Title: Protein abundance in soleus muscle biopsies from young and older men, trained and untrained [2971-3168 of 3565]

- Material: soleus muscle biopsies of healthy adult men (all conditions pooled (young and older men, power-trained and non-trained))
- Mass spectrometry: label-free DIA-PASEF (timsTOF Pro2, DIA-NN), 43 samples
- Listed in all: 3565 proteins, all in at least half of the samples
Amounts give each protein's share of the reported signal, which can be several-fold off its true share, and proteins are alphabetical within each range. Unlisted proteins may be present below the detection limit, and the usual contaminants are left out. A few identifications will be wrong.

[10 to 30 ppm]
AASS (Alpha-aminoadipic semialdehyde synthase, mitochondrial) [Q9UDR5]; ABCC1 (Multidrug resistance-associated protein 1) [P33527]; ABLIM3 (Actin-binding LIM protein 3) [O94929]; ACAT2 (Acetyl-CoA acetyltransferase, cytosolic) [Q9BWD1]; ACBD5 (Acyl-CoA-binding domain-containing protein 5) [Q5T8D3]; ADA (Adenosine deaminase) [P00813]; ADD2 (Beta-adducin) [P35612]; ADISSP (Adipose-secreted signaling protein) [Q9GZN8]; AGFG1 (Arf-GAP domain and FG repeat-containing protein 1) [P52594]; AIDA (Axin interactor, dorsalization-associated protein) [Q96BJ3]; AIMP2 (Aminoacyl tRNA synthase complex-interacting multifunctional protein 2) [Q13155]; ALDH1A3 (Retinaldehyde dehydrogenase 3) [P47895]; ALG9 (Alpha-1,2-mannosyltransferase ALG9) [Q9H6U8]; ALKBH3 (Alpha-ketoglutarate-dependent dioxygenase alkB homolog 3) [Q96Q83]; AP3B1 (AP-3 complex subunit beta-1) [O00203]; AP3D1 (AP-3 complex subunit delta-1) [O14617]; APOL1 (Apolipoprotein L1) [O14791]; AQP1 (Aquaporin-1) [P29972].
ARFIP1 (Arfaptin-1) [P53367]; ARHGEF10L (Rho guanine nucleotide exchange factor 10-like protein) [Q9HCE6]; ARRB1 (Beta-arrestin-1) [P49407]; ASB11 (Ankyrin repeat and SOCS box protein 11) [Q8WXH4]; ATAD3B (ATPase family AAA domain-containing protein 3B) [Q5T9A4]; ATG9A (Autophagy-related protein 9A) [Q7Z3C6]; ATP6V1C1 (V-type proton ATPase subunit C 1) [P21283]; ATXN2 (Ataxin-2) [Q99700]; ATXN2L (Ataxin-2-like protein) [Q8WWM7]; BCAR1 (Breast cancer anti-estrogen resistance protein 1) [P56945]; BPIFA1 (BPI fold-containing family A member 1) [Q9NP55]; C2 (Complement C2) [P06681]; CC2D1B (Coiled-coil and C2 domain-containing protein 1B) [Q5T0F9]; CCAR1 (Cell division cycle and apoptosis regulator protein 1) [Q8IX12]; CCDC6 (Coiled-coil domain-containing protein 6) [Q16204]; CDH15 (Cadherin-15) [P55291]; CERT1 (Ceramide transfer protein) [Q9Y5P4]; CHORDC1 (Cysteine and histidine-rich domain-containing protein 1) [Q9UHD1].
CIAO3 (Cytosolic iron-sulfur assembly component 3) [Q9H6Q4]; CLCN1 (Chloride channel protein 1) [P35523]; CLPTM1 (Putative lipid scramblase CLPTM1) [O96005]; COMMD4 (COMM domain-containing protein 4) [Q9H0A8]; COX7A2L (Cytochrome c oxidase subunit 7A2-like, mitochondrial) [O14548]; CSRP2 (Cysteine and glycine-rich protein 2) [Q16527]; CST6 (Cystatin-M) [Q15828]; CTNNA3 (Catenin alpha-3) [Q9UI47]; CTSH (Pro-cathepsin H) [P09668]; CUL4B (Cullin-4B) [Q13620]; CYBB (NADPH oxidase 2) [P04839]; CYFIP1 (Cytoplasmic FMR1-interacting protein 1) [Q7L576]; DDX23 (Probable ATP-dependent RNA helicase DDX23) [Q9BUQ8]; DECR2 (Peroxisomal 2,4-dienoyl-CoA reductase [(3E)-enoyl-CoA-producing]) [Q9NUI1]; DHX30 (ATP-dependent RNA helicase DHX30) [Q7L2E3]; DNAJA1 (DnaJ homolog subfamily A member 1) [P31689]; DNAJB11 (DnaJ homolog subfamily B member 11) [Q9UBS4]; DUT (Deoxyuridine 5'-triphosphate nucleotidohydrolase, mitochondrial) [P33316].
EBP (3-beta-hydroxysteroid-Delta(8),Delta(7)-isomerase) [Q15125]; ELAC2 (Zinc phosphodiesterase ELAC protein 2) [Q9BQ52]; ELP1 (Elongator complex protein 1) [O95163]; EMC10 (ER membrane protein complex subunit 10) [Q5UCC4]; EMILIN1 (EMILIN-1) [Q9Y6C2]; ERC1 (ELKS/Rab6-interacting/CAST family member 1) [Q8IUD2]; ERGIC3 (Endoplasmic reticulum-Golgi intermediate compartment protein 3) [Q9Y282]; ESAM (Endothelial cell-selective adhesion molecule) [Q96AP7]; EXOC7 (Exocyst complex component 7) [Q9UPT5]; EXOC8 (Exocyst complex component 8) [Q8IYI6]; EXOSC8 (Exosome complex component RRP43) [Q96B26]; F11R (Junctional adhesion molecule A) [Q9Y624]; F9 (Coagulation factor IX) [P00740]; FAAH (Fatty-acid amide hydrolase 1) [O00519]; FAM114A1 (Protein NOXP20) [Q8IWE2]; FAM185A (Protein FAM185A) [Q8N0U4]; FASTKD2 (FAST kinase domain-containing protein 2, mitochondrial) [Q9NYY8]; FBXO7 (F-box only protein 7) [Q9Y3I1].
FCGRT (IgG receptor FcRn large subunit p51) [P55899]; FCN3 (Ficolin-3) [O75636]; FIP1L1 (Pre-mRNA 3'-end-processing factor FIP1) [Q6UN15]; FNBP1L (Formin-binding protein 1-like) [Q5T0N5]; FUBP3 (Far upstream element-binding protein 3) [Q96I24]; GAR1 (H/ACA ribonucleoprotein complex subunit 1) [Q9NY12]; GFM2 (Ribosome-releasing factor 2, mitochondrial) [Q969S9]; GIGYF2 (GRB10-interacting GYF protein 2) [Q6Y7W6]; GIMAP4 (GTPase IMAP family member 4) [Q9NUV9]; GUCY1B1 (Guanylate cyclase soluble subunit beta-1) [Q02153]; HDDC3 (Guanosine-3',5'-bis(diphosphate) 3'-pyrophosphohydrolase MESH1) [Q8N4P3]; HGH1 (Protein HGH1 homolog) [Q9BTY7]; HLA-DPA1 (HLA class II histocompatibility antigen, DP alpha 1 chain) [P20036]; HNRNPLL (Heterogeneous nuclear ribonucleoprotein L-like) [Q8WVV9]; HS1BP3 (HCLS1-binding protein 3) [Q53T59]; ICAM2 (Intercellular adhesion molecule 2) [P13598]; IFI16 (Gamma-interferon-inducible protein 16) [Q16666]; IL18 (Interleukin-18) [Q14116].
ITGA2B (Integrin alpha-IIb) [P08514]; ITGA5 (Integrin alpha-5) [P08648]; ITGB3 (Integrin beta-3) [P05106]; KCNJ11 (ATP-sensitive inward rectifier potassium channel 11) [Q14654]; KLC4 (Kinesin light chain 4) [Q9NSK0]; LAMTOR2 (Ragulator complex protein LAMTOR2) [Q9Y2Q5]; LBP (Lipopolysaccharide-binding protein) [P18428]; LRRC57 (Leucine-rich repeat-containing protein 57) [Q8N9N7]; LRSAM1 (E3 ubiquitin-protein ligase LRSAM1) [Q6UWE0]; LTBP2 (Latent-transforming growth factor beta-binding protein 2) [Q14767]; LUC7L3 (Luc7-like protein 3) [O95232]; MAN2A2 (Alpha-mannosidase 2x) [P49641]; MCAT (Malonyl-CoA-acyl carrier protein transacylase, mitochondrial) [Q8IVS2]; MCM4 (DNA replication licensing factor MCM4) [P33991]; METTL26 (Methyltransferase-like 26) [Q96S19]; MICAL3 ([F-actin]-monooxygenase MICAL3) [Q7RTP6]; MIEF2 (Mitochondrial dynamics protein MID49) [Q96C03]; MRE11 (Double-strand break repair protein MRE11) [P49959].
MSRB3 (Methionine-R-sulfoxide reductase B3) [Q8IXL7]; MTFMT (Methionyl-tRNA formyltransferase, mitochondrial) [Q96DP5]; MTPAP (Poly(A) RNA polymerase, mitochondrial) [Q9NVV4]; MUC5B (Mucin-5B) [Q9HC84]; MUL1 (Mitochondrial ubiquitin ligase activator of NFKB 1) [Q969V5]; MYBBP1A (Myb-binding protein 1A) [Q9BQG0]; MYORG (Myogenesis-regulating glycosidase) [Q6NSJ0]; NDRG3 (Protein NDRG3) [Q9UGV2]; NFU1 (NFU1 iron-sulfur cluster scaffold homolog, mitochondrial) [Q9UMS0]; NGRN (Neugrin) [Q9NPE2]; NUDT12 (NAD-capped RNA hydrolase NUDT12) [Q9BQG2]; NUP133 (Nuclear pore complex protein Nup133) [Q8WUM0]; NUP214 (Nuclear pore complex protein Nup214) [P35658]; OARD1 (ADP-ribose glycohydrolase OARD1) [Q9Y530]; OLFML3 (Olfactomedin-like protein 3) [Q9NRN5]; ORC4 (Origin recognition complex subunit 4) [O43929]; OTUD4 (OTU domain-containing protein 4) [Q01804]; PDCD6 (Programmed cell death protein 6) [O75340].
PDE6D (Retinal rod rhodopsin-sensitive cGMP 3',5'-cyclic phosphodiesterase subunit delta) [O43924]; PFDN6 (Prefoldin subunit 6) [O15212]; PIP5K1A (Phosphatidylinositol 4-phosphate 5-kinase type-1 alpha) [Q99755]; PLTP (Phospholipid transfer protein) [P55058]; POMGNT2 (Protein O-linked-mannose beta-1,4-N-acetylglucosaminyltransferase 2) [Q8NAT1]; PPIL3 (Peptidyl-prolyl cis-trans isomerase-like 3) [Q9H2H8]; PPM1J (Protein phosphatase 1J) [Q5JR12]; PPP2R2D (Serine/threonine-protein phosphatase 2A 55 kDa regulatory subunit B delta isoform) [Q66LE6]; PPP6R1 (Serine/threonine-protein phosphatase 6 regulatory subunit 1) [Q9UPN7]; PRKAA1 (5'-AMP-activated protein kinase catalytic subunit alpha-1) [Q13131]; PRKAR1B (cAMP-dependent protein kinase type I-beta regulatory subunit) [P31321]; PRODH (Proline dehydrogenase 1, mitochondrial) [O43272]; PRRC2C (Protein PRRC2C) [Q9Y520]; PSME4 (Proteasome activator complex subunit 4) [Q14997]; PYGL (Glycogen phosphorylase, liver form) [P06737]; RAB3GAP1 (Rab3 GTPase-activating protein catalytic subunit) [Q15042]; RAB8A (Ras-related protein Rab-8A) [P61006]; RAB8B (Ras-related protein Rab-8B) [Q92930].
RABGAP1 (Rab GTPase-activating protein 1) [Q9Y3P9]; RAD21 (Double-strand-break repair protein rad21 homolog) [O60216]; RBM22 (Pre-mRNA-splicing factor RBM22) [Q9NW64]; REEP1 (Receptor expression-enhancing protein 1) [Q9H902]; RGL2 (Ral guanine nucleotide dissociation stimulator-like 2) [O15211]; RILPL1 (RILP-like protein 1) [Q5EBL4]; RPS6KB2 (Ribosomal protein S6 kinase beta-2) [Q9UBS0]; RPTOR (Regulatory-associated protein of mTOR) [Q8N122]; RRAGD (Ras-related GTP-binding protein D) [Q9NQL2]; RRM1 (Ribonucleoside-diphosphate reductase large subunit) [P23921]; RUFY1 (RUN and FYVE domain-containing protein 1) [Q96T51]; S100A14 (Protein S100-A14) [Q9HCY8]; S100A16 (Protein S100-A16) [Q96FQ6]; SCLY (Selenocysteine lyase) [Q96I15]; SCN1B (Sodium channel regulatory subunit beta-1) [Q07699]; SCYL2 (SCY1-like protein 2) [Q6P3W7]; SEL1L (Protein sel-1 homolog 1) [Q9UBV2]; SEPTIN8 (Septin-8) [Q92599].
SERPINA12 (Serpin A12) [Q8IW75]; SERPINB8 (Serpin B8) [P50452]; SHOC2 (Leucine-rich repeat protein SHOC-2) [Q9UQ13]; SLAIN2 (SLAIN motif-containing protein 2) [Q9P270]; SLC25A1 (Tricarboxylate transport protein, mitochondrial) [P53007]; SMAD4 (Mothers against decapentaplegic homolog 4) [Q13485]; SMYD5 (Protein-lysine N-trimethyltransferase SMYD5) [Q6GMV2]; SNX18 (Sorting nexin-18) [Q96RF0]; SPARC (SPARC) [P09486]; SRI (Sorcin) [P30626]; SRPK3 (SRSF protein kinase 3) [Q9UPE1]; STK25 (Serine/threonine-protein kinase 25) [O00506]; STK38 (Serine/threonine-protein kinase 38) [Q15208]; SUGP2 (SURP and G-patch domain-containing protein 2) [Q8IX01]; SUPT5H (Transcription elongation factor SPT5) [O00267]; SWAP70 (Switch-associated protein 70) [Q9UH65]; TBC1D13 (TBC1 domain family member 13) [Q9NVG8]; TBCD (Tubulin-specific chaperone D) [Q9BTW9].
TCOF1 (Treacle protein) [Q13428]; THEM4 (Acyl-coenzyme A thioesterase THEM4) [Q5T1C6]; TIGAR (Fructose-2,6-bisphosphatase TIGAR) [Q9NQ88]; TNC (Tenascin) [P24821]; TPD52 (Tumor protein D52) [P55327]; TRAPPC4 (Trafficking protein particle complex subunit 4) [Q9Y296]; TRAPPC5 (Trafficking protein particle complex subunit 5) [Q8IUR0]; TRIM3 (Tripartite motif-containing protein 3) [O75382]; TTL (Tubulin--tyrosine ligase) [Q8NG68]; UFSP2 (Ufm1-specific protease 2) [Q9NUQ7]; USP19 (Ubiquitin carboxyl-terminal hydrolase 19) [O94966]; VPS45 (Vacuolar protein sorting-associated protein 45) [Q9NRW7]; VWA5A (von Willebrand factor A domain-containing protein 5A) [O00534]; WFS1 (Wolframin) [O76024]; XRN1 (5'-3' exoribonuclease 1) [Q8IZH2]; XRN2 (5'-3' exoribonuclease 2) [Q9H0D6]; ZER1 (Protein zer-1 homolog) [Q7Z7L7]; ZYG11B (Protein zyg-11 homolog B) [Q9C0D3].